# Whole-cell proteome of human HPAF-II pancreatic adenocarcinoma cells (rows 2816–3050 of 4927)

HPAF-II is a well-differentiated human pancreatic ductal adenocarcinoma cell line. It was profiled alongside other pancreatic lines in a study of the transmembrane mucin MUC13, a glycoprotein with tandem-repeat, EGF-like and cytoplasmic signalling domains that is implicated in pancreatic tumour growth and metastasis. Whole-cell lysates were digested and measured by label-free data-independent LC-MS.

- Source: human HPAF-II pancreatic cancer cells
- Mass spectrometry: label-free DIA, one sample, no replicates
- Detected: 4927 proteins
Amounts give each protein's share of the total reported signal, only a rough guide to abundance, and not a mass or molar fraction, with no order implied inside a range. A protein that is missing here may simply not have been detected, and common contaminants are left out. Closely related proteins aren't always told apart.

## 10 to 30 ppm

- ACBD5
- ACSL1
- ACYP1
- AGTRAP
- ALG3
- ANAPC7
- ANKRD22
- ANKRD28
- AP3S1
- APOBEC3C
- ARHGAP17
- ARID1A
- ARPP19
- ARRB1
- ATE1
- ATP6AP1
- ATP6V0A1
- ATP6V1E1
- ATP6V1G1
- ATP9A
- BAZ1A
- BCAT2
- BCL2L13
- BCS1L
- BICDL2
- BNIP1
- BUD31
- CASP4
- CASP7
- CAVIN1
- CCDC50
- CD82
- CD99
- CDK12
- CDKN2AIP
- CLCC1
- CLN6
- CLPTM1L
- CMC2
- CNOT9
- COA7
- COG4
- COQ5
- CRELD2
- CTH
- CWC15
- CWC27
- CYP51A1
- DCBLD2
- DCK
- DCUN1D5
- DDX31
- DDX55
- DERA
- DHODH
- DHRS7B
- DHX32
- DHX38
- DLGAP4
- DNAAF10
- DNAH1
- DOCK7
- DR1
- ELMOD2
- EMC4
- EML3
- EXOSC1
- EXOSC6
- EXOSC8
- FAM107B
- FANCI
- FECH
- FIP1L1
- FRMD3
- GBP1
- GBP2
- GMPPA
- GPRC5C
- GSK3A
- GTF3C1
- HAX1
- HSD17B7
- IGF2BP1
- IMP3
- KIF14
- KIF2C
- KIF3B
- LARS2
- LIG1
- LRRC57
- LRRFIP2
- LRWD1
- LSM2
- LUZP1
- MAD2L1
- MAP1LC3B2
- MAP2K3
- MCMBP
- MECR
- MEMO1
- MEPCE
- METTL1
- METTL3
- MGLL
- MLKL
- MMS19
- MPP7
- MRPL2
- MRPL22
- MRPL28
- MRPL39
- MRPL4
- MRPL48
- MRPL58
- MRPS10
- MRPS15
- MRPS17
- MRPS18B
- MRPS6
- MTA3
- MTHFD2
- MTHFS
- MVK
- NCBP3
- NDC80
- NDUFA2
- NDUFA9
- NDUFB3
- NDUFS5
- NDUFS6
- NDUFV2
- NECAP2
- NEK9
- NOL3
- NOL7
- NUFIP2
- NXN
- OCRL
- OGT
- ORC2
- ORMDL2
- OSTF1
- PANK4
- PCIF1
- PCYT2
- PDPR
- PEA15
- PGGT1B
- PGP
- PLAUR
- PLEKHA6
- POLDIP3
- POLR1C
- POLR1E
- PON3
- PPAN
- PPM1B
- PPP1R13L
- PPP1R8
- PPP2R5D
- PPP4R1
- PRKACA
- PRKD2
- PRPF38A
- PRTFDC1
- PTPN6
- RAB9A
- RABGGTB
- RAC2
- RETSAT
- RHOG
- RIF1
- RPIA
- RPS6KA1
- RRM2
- RRP7A
- RSRC2
- RUFY2
- SCO2
- SDF2
- SDF2L1
- SDHC
- SEC14L2
- SENP3
- SEPTIN6
- SF3B4
- SHC1
- SLC44A1
- SMARCB1
- SNRPE
- SRGAP1
- SSU72
- ST14
- STARD10
- STK24
- STRN
- STUB1
- STX6
- SVIL
- TAPBP
- TAX1BP3
- TGFBI
- TIMM29
- TIMM8B
- TMA16
- TMEM11
- TMEM126A
- TMEM179B
- TNFAIP2
- TOR1B
- TPD52L1
- TPRKB
- TRIOBP
- TRIR
- TRMT1
- TSC22D4
- UBE2D1
- UBE2E2
- UBE2G2
- UBR7
- UGT1A6
- UQCC1
- UTP11
- UTP18
- VAMP7
- VPS37B
- VPS52
- VPS53
- WBP2
- WDR33
- WDR55
- XIAP
- YIPF6
- ZNF622
- ZNF638